## greA (Transcription elongation factor GreA), Clostridioides difficile

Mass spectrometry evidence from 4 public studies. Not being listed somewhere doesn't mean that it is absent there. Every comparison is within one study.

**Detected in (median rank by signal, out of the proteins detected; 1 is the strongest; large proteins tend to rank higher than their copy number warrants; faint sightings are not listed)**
- cultured cells	#190 of 1600 (3 studies, 170 to 500)
- cultured cells (Clostridioides difficile with Agathobacter rectalis)	#300 of 1700 (1 study)

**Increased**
- Clostridioides difficile ATCC 9689 cells grown in RCM medium in a transwell bottom chamber | co-culture with Bifidobacterium longum (separated by transwell membrane, 10 h) vs monoculture | 1.5× (n=4)
- Clostridioides difficile 630 grown anaerobically in mGAM medium | co-culture with Agathobacter rectalis vs mono-culture | 1.9× (n=4)